## Rattus norvegicus Rbms3 – RNA binding motif, single stranded interacting protein 3 [F1LU19]

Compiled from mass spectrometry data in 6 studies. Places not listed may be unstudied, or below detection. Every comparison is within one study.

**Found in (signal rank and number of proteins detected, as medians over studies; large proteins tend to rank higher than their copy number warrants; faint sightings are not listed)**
- bone marrow mesenchymal stromal cells	rank 1700 of 7300 (1 study)
- R28 cells	rank 1600 of 4200 (1 study)
- atrial cardiomyocytes	rank 2000 of 4400 (1 study)

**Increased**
- neonatal rat ventricular myocytes in culture; Tbx18 transduction vs GFP transduction: 1.4x (n=5)

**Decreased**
- angiotumoroids of primary rat breast tumor cells co-cultured with adipose-derived microvascular fragments in low-attachment culture vs spheroids of rat adipose-derived microvascular fragments grown in low-attachment culture; angiotumoroid (tumor cells plus microvascular fragments) vs microvascular fragment spheroid: quantified only in MVF spheroid (n=4)
- primary cells from DMBA-induced mammary tumours of female Wistar rats, expanded in culture; 3D spheroid culture vs 2D monolayer culture: 2.1x (n=5)